Gnaz (Guanine nucleotide-binding protein G(z) subunit alpha) in Mus musculus

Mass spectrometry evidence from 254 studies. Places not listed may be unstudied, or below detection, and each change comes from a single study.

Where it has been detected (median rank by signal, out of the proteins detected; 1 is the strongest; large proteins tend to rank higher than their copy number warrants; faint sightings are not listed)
  dentate gyrus  no. 430 of 3800 (2 studies, 270 to 580)
  hypothalamus  no. 520 of 5000 (8 studies, middle half 350 to 640)
  ventral tegmental area  no. 470 of 3200 (1 study)
  cerebral cortex  no. 570 of 4500 (15 studies, middle half 510 to 860)
  prefrontal cortex  no. 670 of 5600 (4 studies, 460 to 870)
  thalamus  no. 640 of 5200 (2 studies, 440 to 850)
  primary neurons  no. 870 of 9200 (1 study)
  neural retina  no. 740 of 6200 (2 studies, 680 to 800)
  cortex  no. 560 of 3400 (4 studies, 490 to 1000)
  frontal cortex  no. 670 of 4200 (3 studies, 620 to 710)
  striatum  no. 710 of 4700 (11 studies, middle half 660 to 860)
  caudate putamen  no. 410 of 1500 (1 study)
  brain  no. 720 of 4400 (44 studies, middle half 510 to 1000)
  nucleus accumbens  no. 450 of 1700 (4 studies, 430 to 650)
  hippocampus  no. 700 of 4100 (46 studies, middle half 590 to 840)
  medial forebrain bundle  no. 440 of 1500 (1 study)
  mixed forebrain culture  no. 730 of 3300 (1 study)
  hippocampal neurons  no. 1100 of 7300 (2 studies)
  ventral mesencephalon  no. 510 of 1500 (1 study)
  retina  no. 770 of 3000 (16 studies, middle half 540 to 950)
  medial prefrontal cortex  no. 690 of 2400 (1 study)
  cultured hippocampal neurons  no. 980 of 4400 (1 study)
  corpus callosum  no. 1100 of 5100 (2 studies, 430 to 1800)
  brainstem  no. 1100 of 5000 (2 studies, 1000 to 1200)
  cortical neurons  no. 1100 of 4900 (7 studies, 370 to 2500)
  hippocampal CA pyramidal cell layer  no. 1000 of 3800 (1 study)
  mast cells  no. 1400 of 6600 (1 study)
  dentate gyrus granule cell layer  no. 1100 of 3700 (1 study)
  motor cortex  no. 860 of 2100 (1 study)
  pancreatic islets  no. 1600 of 7200 (4 studies, 970 to 2400)
  olfactory bulb  no. 1200 of 3600 (3 studies, 920 to 1400)
  rod photoreceptors  no. 650 of 1100 (1 study)
  circle of Willis  no. 1400 of 4000 (1 study)
  suprachiasmatic nucleus  no. 880 of 1500 (1 study)
  cerebellum  no. 1400 of 3600 (11 studies, middle half 1200 to 1600)
  midbrain  no. 1900 of 5100 (1 study)
  spinal cord  no. 1500 of 3300 (5 studies, 750 to 2200)
  hippocampal slice culture  no. 1200 of 1800 (1 study)
  forebrain  no. 2000 of 4700 (2 studies, 850 to 3100)
  dorsal root ganglion  no. 2800 of 7900 (3 studies, 2000 to 3400)
  sciatic nerve  no. 2600 of 6700 (4 studies, 2500 to 3000)
  cerebral microvessels  no. 1500 of 2300 (1 study)
  MIN6 cells  no. 3000 of 8300 (1 study)
  forearm bone  no. 2700 of 6400 (1 study)
  large intestine  no. 3000 of 7300 (1 study)
  cortico-hippocampal neurons  no. 2200 of 3800 (1 study)
  cortical neurons (Mus musculus with West Nile virus)  no. 2600 of 4800 (1 study)
  hippocampal graft (Homo sapiens with Mus musculus)  no. 3300 of 7600 (1 study)
  brain endothelial cells  no. 3400 of 7200 (1 study)
  bone marrow  no. 3500 of 7600 (2 studies, 2200 to 4900)
  embryo head  no. 3600 of 7400 (1 study)
  brown adipose tissue  no. 3100 of 5300 (1 study)
  lineage-negative bone marrow cells  no. 2700 of 4000 (1 study)
  epididymal white adipose tissue  no. 2900 of 4400 (1 study)
  kidney glomerulus  no. 4200 of 8800 (1 study)
  astrocytes  no. 3800 of 6800 (2 studies, 3500 to 4200)
  lung  no. 4200 of 8000 (2 studies, 3100 to 5400)
  stomach  no. 4000 of 7400 (2 studies, 3000 to 5100)
  forebrain excitatory neurons  no. 3200 of 4700 (1 study)
  spleen  no. 4600 of 8300 (5 studies, 2100 to 4900)
  kidney  no. 4300 of 6700 (7 studies, 3500 to 5300)
  kidney tubules  no. 4300 of 6600 (1 study)
  gonadal adipose tissue  no. 4400 of 6400 (1 study)
  thoracic aorta  no. 5300 of 7900 (1 study)
  glomeruli  no. 6100 of 9700 (1 study)

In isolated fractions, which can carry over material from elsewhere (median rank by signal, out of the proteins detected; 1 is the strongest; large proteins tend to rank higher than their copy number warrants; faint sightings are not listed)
  hippocampus, synaptic membranes  no. 190 of 2900 (1 study)
  forebrain, integral membranes  no. 200 of 1900 (1 study)
  striatum, synaptosomes  no. 420 of 7800 (1 study)
  prefrontal cortex, synaptic membranes  no. 260 of 3100 (1 study)
  brain, membranes  no. 350 of 3900 (3 studies, 250 to 470)
  striatum, extracellular vesicles  no. 160 of 790 (1 study)
  cerebral cortex, synaptosomes  no. 460 of 6400 (2 studies, 460 to 470)
  cerebral cortex, synaptoneurosomes  no. 440 of 5500 (2 studies, 380 to 500)
  brain, extracellular vesicles  no. 250 of 1700 (4 studies, 230 to 280)
  hippocampus, autophagic vesicles  no. 270 of 1800 (1 study)
  retina, membranes  no. 330 of 2600 (2 studies, 200 to 450)
  hippocampus, P2 membrane fraction  no. 350 of 2900 (1 study)
  brain, synaptoneurosomes  no. 430 of 4300 (1 study)
  hippocampus, FACS-sorted mossy fiber synaptosomes  no. 340 of 2400 (1 study)
  striatum, synaptic membranes  no. 370 of 2700 (2 studies, 320 to 420)
  hippocampus, synaptosomes  no. 460 of 3900 (6 studies, 350 to 560)
  cortical neuron neurites, neurites  no. 510 of 4500 (1 study)
  blood plasma, extracellular vesicles  no. 200 of 670 (1 study)
  cortical neuron soma, soma  no. 650 of 5800 (1 study)
  cerebral cortex, synaptic membranes  no. 290 of 1100 (1 study)
  retina outer nuclear layer, outer nuclear layer  no. 500 of 3200 (1 study)
  brain, synaptic vesicles  no. 500 of 3100 (1 study)
  synaptosomes  no. 500 of 3000 (1 study)
  retina photoreceptor segments, photoreceptor segments  no. 510 of 3000 (1 study)
  striatum synaptosomes, synaptosomes  no. 470 of 2500 (1 study)
  spinal cord, insoluble fraction  no. 590 of 3800 (1 study)
  frontal cortex, synaptosomes  no. 510 of 2800 (1 study)
  cerebellum, synaptic membranes  no. 530 of 3000 (1 study)
  brain, myelin  no. 410 of 1600 (1 study)
  brain, mitochondria  no. 520 of 2400 (1 study)
  inferior colliculus, synaptosome-enriched P2 fraction  no. 750 of 4700 (1 study)
  brain, synaptosomes  no. 510 of 1800 (1 study)
  cerebral cortex, cytosol  no. 1100 of 8200 (1 study)
  cortical neurons, membranes  no. 570 of 2100 (1 study)
  hippocampus, cytosol  no. 1300 of 7800 (1 study)
  brain and spinal cord, myelin  no. 1200 of 4400 (1 study)
  brain microvessels, microvascular fragments  no. 2700 of 9100 (1 study)

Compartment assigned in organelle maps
  plasma membrane  cortical neurons

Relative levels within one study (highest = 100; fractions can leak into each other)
  brain 100, kidney 13, liver 9
  cerebral cortex 100, hippocampus 78, cerebellum 43
  brain 100, kidney 25, liver 22
  brain 100, spleen 10, bone marrow 9, stomach 7, down to gonadal adipose tissue 5
  dorsal spinal cord 100, sciatic nerve 34, dorsal root ganglion 30
  striatum 100, frontal cortex 91, hippocampus 85, septum 85, down to cerebellum 38

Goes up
  Myc knockout vs control [splenic follicular B cells from mice, sorted and activated in culture with anti-IgM and IL-4 for 24 h]: 3.2-fold (n=3)
  4 weeks vs 1 week of age [brain of C57BL/6J mice]: 1.7-fold (n=9)
  4 weeks vs 1 week of age [kidney of C57BL/6J mice]: 2-fold (n=10)
  4F mini-oocytes (day 21) vs in vivo fully grown oocytes [oocyte-like cells (mini-oocytes) induced in culture from mouse embryonic stem cells vs fully grown oocytes collected from ovaries of mice]: 1.7-fold (n=3)
  P0 vs E17 [neocortex lysate of CD-1 mice]: 3.2-fold (n=3)
  E17 vs E15.5 [polysome fraction from neocortex of CD-1 mice]: 2.4-fold (n=3)
  4 weeks vs 1 week of age [spleen of C57BL/6J mice]: 2-fold (n=10)

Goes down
  insulin glargine vs vehicle, in Atm knockout [cerebellum of adult mice]: 1.8-fold (n=3)
  IL-4 and IL-33 vs untreated [cultured primary mouse mast cells]: 1.6-fold (n=4)
  APP NL-G-F knock-in vs wild type, 12 months old [CD11b-positive microglia isolated from cerebrum of mice]: 2.6-fold (n=3)
  beta-cell Vps41 knockout vs floxed control [pancreatic islets of female mice]: 1.7-fold (n=3)

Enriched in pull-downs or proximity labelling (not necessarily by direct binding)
  astrocyte TurboID endfoot pull-down vs tdTomato control pull-down, both LPS-injected [streptavidin pull-downs of biotinylated proteins from isolated cortical blood vessels of adult mice with astrocyte-specific AAV expression]: 2.5-fold (n=3)
  APEX2 labeling vs APEX2-negative control [streptavidin pull-downs from medial forebrain bundle of adult mice with APEX2 expressed in dopaminergic neurons]: 4.7-fold (n=4)
  APEX2 labeling vs APEX2-negative control [streptavidin pull-downs from ventral midbrain of adult mice with APEX2 expressed in dopaminergic neurons]: 14-fold (n=4)

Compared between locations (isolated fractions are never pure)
  isolated brain endothelial cells vs full brain tissue [Mus musculus]: 90-fold lower (n=4)
  cerebellum vs hippocampus, males [Mus musculus synaptic membranes]: 2.4-fold lower (n=4)
  cerebellum vs frontal cortex [Mus musculus]: 2.4-fold lower (n=8)
  dorsal spinal cord vs dorsal root ganglia [Mus musculus]: 3.4-fold higher (n=6)
  kidney vs brain [Mus musculus]: 7.7-fold lower (n=2)
  kidney vs brain [Mus musculus]: 4.1-fold lower (n=2)
  liver vs brain [Mus musculus]: 11-fold lower (n=2)
  liver vs brain [Mus musculus]: 4.7-fold lower (n=2)
  lung vs liver, ZT7 [Mus musculus nuclear extract]: quantified only in Lung ZT7 (n=3)

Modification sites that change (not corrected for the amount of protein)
  S25 phosphorylation (O70443): pilocarpine-induced status epilepticus vs mock treatment, both 4 h after, diazepam given to both [hippocampus of adult male C57BL/6N mice]: 1.4-fold lower (n=4)
  S27 phosphorylation (O70443): pilocarpine-induced status epilepticus vs mock treatment, both 4 h after, diazepam given to both [hippocampus of adult male C57BL/6N mice]: 2-fold lower (n=4)